RPL26L1 (Ribosomal protein uL24-like) in Homo sapiens (entries 1 to 201 of 402)

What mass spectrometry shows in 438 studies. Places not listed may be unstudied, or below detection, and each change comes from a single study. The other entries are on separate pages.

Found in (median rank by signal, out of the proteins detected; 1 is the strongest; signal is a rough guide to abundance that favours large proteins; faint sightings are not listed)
• cholangiocytes — no. 140 of 7500 (1 study)
• IMR-90 cells — no. 200 of 7500 (1 study)
• pluripotent stem cells — no. 230 of 5600 (1 study)
• EBC-1 cells — no. 280 of 7100 (1 study)
• brain microvascular endothelial cells — no. 240 of 4500 (4 studies, 210 to 610)
• 143B cells — no. 240 of 4500 (1 study)
• MRC-5 cells — no. 240 of 3500 (1 study)
• adipose-derived stem cells — no. 240 of 3100 (1 study)
• Panc-1 cells — no. 310 of 5300 (3 studies, 160 to 3600)
• ACHN cells — no. 320 of 3400 (1 study)
• BT40 cells — no. 370 of 4600 (1 study)
• SUIT-2 cells — no. 280 of 2500 (1 study)
• ReN-derived astrocytes — no. 270 of 2300 (1 study)
• PNT1A cells — no. 430 of 5300 (1 study)
• HPDE cells — no. 300 of 2500 (1 study)
• A-498 cells — no. 350 of 3300 (1 study)
• Caki-2 cells — no. 350 of 3300 (1 study)
• MCF7-TR cells — no. 220 of 1300 (1 study)
• bone marrow mesenchymal progenitor cells — no. 360 of 3500 (1 study)
• differentiated SH-SY5Y cells — no. 230 of 1300 (1 study)
• ECRF24 cells — no. 360 of 3300 (1 study)
• kidney organoids — no. 440 of 4200 (1 study)
• thymus — no. 380 of 3100 (1 study)
• SEM cells — no. 630 of 8100 (1 study)
• teratoma — no. 410 of 3400 (1 study)
• LM3 cells — no. 540 of 5300 (1 study)
• CFPAC-1 cells — no. 360 of 2300 (1 study)
• spleen — no. 430 of 3200 (1 study)
• LNCaP AI cells — no. 650 of 6700 (1 study)
• Burkitt lymphoma tumor — no. 590 of 4900 (1 study)
• KMS-34 cells — no. 590 of 4700 (1 study)
• pancreatic β-like cell spheroids — no. 430 of 2400 (1 study)
• alveolar type 2 epithelial cells — no. 460 of 2600 (1 study)
• Hs 766T cells — no. 480 of 2700 (1 study)
• Caki-1 cells — no. 500 of 2800 (2 studies, 300 to 690)
• skeletal muscle fibers — no. 390 of 1700 (4 studies, 320 to 770)
• pluripotent stem cell-derived neurons — no. 630 of 4100 (1 study)
• PL45 cells — no. 490 of 2500 (1 study)
• C-33 A cells — no. 370 of 1400 (1 study)
• HPAC cells — no. 520 of 2400 (1 study)
• RPMI 8226 cells — no. 820 of 4900 (1 study)
• OV81.2 cells — no. 1000 of 7200 (1 study)
• BxPC-3 cells — no. 600 of 2400 (1 study)
• KCNR cells — no. 1300 of 8700 (1 study)
• T47D cells — no. 940 of 4800 (3 studies, 710 to 2700)
• AsPC-1 cells — no. 700 of 2500 (1 study)
• SK-MEL-2 cells — no. 1200 of 6600 (1 study)
• HEK293T cells — no. 1100 of 5700 (19 studies, middle half 480 to 3200)
• LX-2 cells — no. 1300 of 7300 (2 studies, 190 to 2300)
• ovary — no. 720 of 2300 (1 study)
• BT12 cells — no. 760 of 2400 (1 study)
• neural progenitor cells — no. 1300 of 7300 (3 studies, 110 to 3600)
• HD-MB03 cells — no. 1000 of 4300 (2 studies, 130 to 1900)
• MOLT-4 cells — no. 1100 of 5000 (1 study)
• chorionic villi — no. 440 of 770 (1 study)
• coronary artery — no. 490 of 880 (1 study)
• 786-O cells — no. 720 of 1900 (2 studies, 380 to 1100)
• SiHa cells — no. 640 of 1400 (1 study)
• OVCAR-8 cells — no. 1300 of 6000 (1 study)
• OV231 cells — no. 1400 of 7200 (1 study)
• iPSC-derived cortical neurons — no. 1300 of 5500 (2 studies, 350 to 2200)
• A549-ACE2 cells (Homo sapiens with Severe acute respiratory syndrome-related coronavirus) — no. 1300 of 5700 (1 study)
• monocyte-derived macrophages — no. 1300 of 5700 (5 studies, 810 to 3600)
• PEO1 cells — no. 1400 of 6300 (1 study)
• PSN1 cells — no. 1700 of 8900 (1 study)
• THP-1 macrophages — no. 1300 of 5500 (6 studies, 220 to 2600)
• HMy2.C1R cells — no. 1500 of 7700 (1 study)
• SK-HEP-1 cells — no. 1100 of 3600 (1 study)
• THP-1 macrophages (Homo sapiens with Vaccinia virus) — no. 1500 of 7200 (1 study)
• tubulointerstitium — no. 650 of 1300 (1 study)
• 22Rv1 cells — no. 1400 of 6000 (4 studies, 320 to 2500)
• subcutaneous adipose tissue — no. 870 of 2200 (1 study)
• LPS141 cells — no. 1500 of 6600 (1 study)
• visceral adipose tissue — no. 900 of 2400 (2 studies, 820 to 970)
• SK-MEL-147 cells — no. 1700 of 8000 (1 study)
• myotubes — no. 1300 of 4800 (1 study)
• circulating osteoprogenitor cells — no. 1000 of 2900 (1 study)
• telencephalic organoids — no. 1500 of 5900 (1 study)
• K029A cells — no. 1600 of 6600 (1 study)
• fibroblasts (Homo sapiens with Murine respirovirus) — no. 1700 of 7300 (1 study)
• MAST109 cells — no. 1800 of 8700 (1 study)
• MCF10A cells — no. 1700 of 7400 (3 studies, 190 to 6000)
• HFFF-TERT fibroblasts — no. 1500 of 5700 (1 study)
• HFFF-TERT fibroblasts (Homo sapiens with Vaccinia virus) — no. 1500 of 5800 (1 study)
• adrenal gland — no. 1400 of 4900 (2 studies, 1300 to 1500)
• A431 cells — no. 1800 of 7900 (3 studies, 1700 to 5600)
• AMO-1 cells — no. 1000 of 2600 (1 study)
• Merkel cell carcinoma xenograft tumor (Homo sapiens with Mus musculus) — no. 2100 of 11000 (1 study)
• T-REx-293 cells — no. 2000 of 8900 (1 study)
• melanoma tumor — no. 1100 of 2700 (1 study)
• endometrium — no. 1400 of 4000 (1 study)
• Mast97 cells — no. 2000 of 8700 (1 study)
• A375 cells — no. 1800 of 7000 (4 studies, 170 to 4200)
• HT-29 cells — no. 1700 of 5600 (2 studies, 140 to 3200)
• HepG2 cells — no. 2000 of 7700 (9 studies, middle half 1100 to 3000)
• PC-3 cells — no. 1700 of 6000 (6 studies, 280 to 2800)
• kidney — no. 1500 of 4500 (3 studies, 600 to 2600)
• Ishikawa cells — no. 1700 of 5400 (2 studies, 1200 to 2100)
• tonsil — no. 1100 of 2200 (1 study)
• NCI-H2030 cells — no. 1700 of 5600 (2 studies, 1600 to 1900)
• HCT116 cells — no. 1800 of 5700 (11 studies, middle half 910 to 3500)
• RCC4 cells — no. 1900 of 6300 (1 study)
• H1299 cells — no. 2000 of 7500 (2 studies, 1600 to 2400)
• MCF-7 cells — no. 1700 of 5300 (20 studies, middle half 610 to 2500)
• temporal lobe — no. 1500 of 3800 (1 study)
• BLM cells — no. 2100 of 7700 (1 study)
• HEK293T cells (Homo sapiens with Severe acute respiratory syndrome coronavirus 2) — no. 1700 of 5200 (1 study)
• bronchoalveolar lavage fluid — no. 1100 of 2000 (1 study)
• lymphoblastoid cells — no. 1200 of 2700 (1 study)
• colon cancer cells — no. 1900 of 6100 (1 study)
• SKOV3-IP1 cells — no. 1900 of 6300 (1 study)
• iPSC-derived macrophages — no. 2000 of 6400 (2 studies, 220 to 3700)
• BE(2)-C cells — no. 2100 of 7400 (1 study)
• Jurkat cells — no. 2200 of 7500 (6 studies, 1600 to 6000)
• MIA PaCa-2 cells — no. 1800 of 4900 (5 studies, 380 to 4100)
• carotid atherosclerotic plaque — no. 1000 of 1600 (1 study)
• iPSC-derived microglia — no. 2100 of 6700 (2 studies, 1300 to 2900)
• microglia — no. 2200 of 7200 (1 study)
• urinary bladder — no. 1800 of 4600 (1 study)
• SH-SY5Y cells — no. 2300 of 7500 (7 studies, 1200 to 4100)
• prostate — no. 1100 of 1600 (2 studies, 500 to 1600)
• HFF-1 cells (Homo sapiens with Monkeypox virus) — no. 1500 of 3000 (1 study)
• gingival fibroblasts (Homo sapiens with Human alphaherpesvirus 1) — no. 1900 of 5200 (1 study)
• Capan-2 cells — no. 1600 of 3700 (2 studies, 350 to 2900)
• induced pluripotent stem cells — no. 2400 of 7900 (7 studies, 210 to 4800)
• differentiated neural progenitor cells — no. 2100 of 5900 (1 study)
• T2 cells — no. 1900 of 4700 (1 study)
• OVCAR-3 cells — no. 2300 of 7300 (1 study)
• MEG-01 cells — no. 2400 of 7300 (2 studies, 1900 to 2900)
• lung — no. 2400 of 7800 (2 studies, 450 to 4400)
• A549-ACE2 cells (Homo sapiens with Severe acute respiratory syndrome coronavirus 2) — no. 2100 of 5400 (2 studies, 1300 to 2800)
• naive pluripotent stem cells — no. 1800 of 4300 (1 study)
• T cells — no. 2000 of 5100 (1 study)
• kidney endothelial cells — no. 2600 of 8500 (1 study)
• CD8+ CAR-T cells — no. 2200 of 6400 (1 study)
• bone marrow mesenchymal stem cells — no. 1500 of 2900 (2 studies, 880 to 2100)
• keratinocytes — no. 1800 of 4000 (2 studies, 920 to 2700)
• skin fibroblasts — no. 2200 of 5700 (3 studies, 1100 to 3400)
• HAP1 cells — no. 2400 of 7200 (7 studies, 120 to 4700)
• SaOS-2 cells — no. 2400 of 7000 (1 study)
• thyroid — no. 1300 of 1900 (1 study)
• lymph node — no. 1300 of 2000 (1 study)
• HEK293 cells — no. 2500 of 7100 (24 studies, middle half 1800 to 3400)
• brain endothelial cells — no. 2700 of 8500 (1 study)
• GAMG cells — no. 2500 of 7000 (2 studies, 2500 to 2600)
• MO3.13 cells — no. 1300 of 2000 (1 study)
• THP-1 cells — no. 2400 of 6100 (9 studies, middle half 1200 to 2900)
• ARPE-19 cells — no. 2500 of 6600 (2 studies, 150 to 4800)
• RKO cells — no. 2200 of 5200 (5 studies, 72 to 3500)
• SW620 cells — no. 2600 of 7200 (2 studies, 2500 to 2700)
• Expi293F cells — no. 1800 of 3400 (1 study)
• liver endothelial cells — no. 2800 of 8400 (1 study)
• HSMM-C3 cells — no. 2000 of 4100 (1 study)
• dermal fibroblasts — no. 2500 of 6400 (3 studies, 2300 to 4100)
• A549-ACE2 cells — no. 2300 of 5400 (2 studies, 1500 to 3000)
• THP-1 cells (Homo sapiens with Semliki Forest virus) — no. 2200 of 4900 (1 study)
• prostate cancer cells — no. 2800 of 8400 (2 studies, 2300 to 3400)
• myoblasts — no. 1800 of 3400 (1 study)
• HFF-1 cells — no. 2200 of 4700 (4 studies, 560 to 4900)
• RPE1 cells — no. 1700 of 2900 (1 study)
• articular chondrocytes — no. 2700 of 7200 (1 study)
• neurons — no. 2400 of 5800 (1 study)
• KM12 cells — no. 2600 of 6700 (1 study)
• colon — no. 2100 of 4400 (3 studies, 1400 to 2800)
• fibroblasts — no. 2200 of 4700 (3 studies, 1700 to 2900)
• MV4-11 cells — no. 2700 of 7000 (2 studies, 2500 to 2900)
• skin tumor — no. 2600 of 6500 (1 study)
• liver — no. 2300 of 4900 (7 studies, 240 to 4500)
• SK-OV-3 cells — no. 2200 of 4400 (2 studies, 1100 to 3300)
• myoblasts (Homo sapiens with Zika virus) — no. 1900 of 3300 (1 study)
• Flp-In 293 cells — no. 2900 of 7700 (1 study)
• bronchial epithelial cells (Homo sapiens with Severe acute respiratory syndrome coronavirus 2) — no. 2400 of 5400 (1 study)
• N/TERT-1 keratinocytes — no. 2700 of 6900 (1 study)
• HPAF-II cells — no. 2000 of 3800 (2 studies, 860 to 3200)
• trophoblast stem cells — no. 2400 of 5200 (2 studies, 2300 to 2500)
• C3A cells — no. 2000 of 3400 (1 study)
• trophectoderm-like cells — no. 3100 of 8600 (1 study)
• double-positive cells — no. 2600 of 5800 (1 study)
• iPSC-derived cardiac cells — no. 2800 of 6800 (1 study)
• TIG-3 cells — no. 2800 of 6700 (1 study)
• LS180 cells — no. 3600 of 11000 (1 study)
• RPTEC/TERT1 cells — no. 2200 of 4000 (1 study)
• prostate cancer organoids — no. 2900 of 7100 (1 study)
• anus — no. 1700 of 2600 (1 study)
• Huh1 cells — no. 2700 of 5900 (2 studies, 720 to 4600)
• melanoma cells — no. 3000 of 7400 (1 study)
• cardiac organoids — no. 2000 of 3400 (1 study)
• endothelial colony forming cells — no. 3200 of 8300 (1 study)
• iPSC-derived cardiomyocytes — no. 3300 of 8800 (2 studies, 300 to 6300)
• A549 cells (Homo sapiens with Influenza A virus) — no. 2600 of 5600 (3 studies, 470 to 5000)
• OKF6/TERT1 cells — no. 2300 of 4100 (1 study)
• MDA-MB-231 cells — no. 2700 of 5800 (6 studies, 320 to 4500)
• HaCaT cells — no. 2200 of 3900 (4 studies, 290 to 6100)
• 293T cells (Homo sapiens with Severe acute respiratory syndrome coronavirus 2) — no. 3100 of 7600 (1 study)
• bronchial epithelial cells (Homo sapiens with Severe acute respiratory syndrome-related coronavirus) — no. 2600 of 5400 (1 study)
• LNCaP cells — no. 2800 of 6100 (6 studies, 840 to 4000)
• skin — no. 2600 of 5200 (1 study)
• 293T cells — no. 3100 of 7600 (1 study)
• DLD-1 cells — no. 3100 of 7800 (4 studies, 190 to 6700)
• NCI-H660 cells — no. 3500 of 9500 (1 study)
• K562 cells — no. 2800 of 6200 (11 studies, middle half 2000 to 3700)